## Caenorhabditis elegans crt-1 Calreticulin [P27798]

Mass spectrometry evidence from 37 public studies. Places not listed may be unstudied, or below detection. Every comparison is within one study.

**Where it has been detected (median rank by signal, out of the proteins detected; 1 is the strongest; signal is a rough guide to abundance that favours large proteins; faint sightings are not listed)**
- larva: #30 of 3300 (1 study)
- L4 larva: #63 of 3800 (2 studies, 48 to 78)
- intestine: #48 of 2100 (1 study)
- dauer larva: #64 of 3100 (1 study)
- whole animal: #92 of 4300 (5 studies, 66 to 130)
- whole organism: #110 of 3800 (7 studies, 48 to 220)
- whole body: #130 of 4700 (11 studies, middle half 58 to 170)
- young adult: #130 of 3000 (4 studies, 63 to 500)
- adult worm: #140 of 2100 (1 study)
- gravid adult: #180 of 3400 (1 study)
- gonad: #170 of 2500 (1 study)
- whole worm: #130 of 1400 (1 study)
- whole body (Caenorhabditis elegans with Salmonella enterica): #81 of 320 (1 study)
- embryo: #210 of 1900 (1 study)
- germline: #180 of 720 (1 study)

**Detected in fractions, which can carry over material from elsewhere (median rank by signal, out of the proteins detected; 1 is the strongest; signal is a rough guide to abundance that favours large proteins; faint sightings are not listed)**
- L4 larva, mitochondria: #30 of 5900 (1 study)
- whole-animal lysate, soluble fraction: #42 of 4000 (1 study)
- whole animal, polysomes: #180 of 2900 (1 study)
- larva, soluble fraction: #140 of 790 (1 study)
- whole animal, insoluble fraction: #390 of 3900 (1 study)

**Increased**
- whole daf-2(e1370) mutant Caenorhabditis elegans larvae; L3 larvae (exiting dauer) vs dauer larvae: 1.7-fold (n=3)

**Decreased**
- whole adult Caenorhabditis elegans worms fed E. coli HT115; adult day 12 vs adult day 2, both control RNAi: 1.7-fold (n=5)

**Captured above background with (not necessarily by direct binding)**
- immunoprecipitates from wild-type Caenorhabditis elegans at day 5 of adulthood; anti-Lys48-linked polyubiquitin IP vs anti-FLAG control IP: 2.8-fold (n=3)

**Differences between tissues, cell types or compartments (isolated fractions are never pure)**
- Caenorhabditis elegans; gonad vs intestine, single-worm tissue: 4.1-fold lower (n=6)
- Caenorhabditis elegans; gonad vs intestine, tissue pooled from five worms: 4.7-fold lower (n=4)
- Caenorhabditis elegans; gonad vs intestine: 5.5-fold lower (n=3)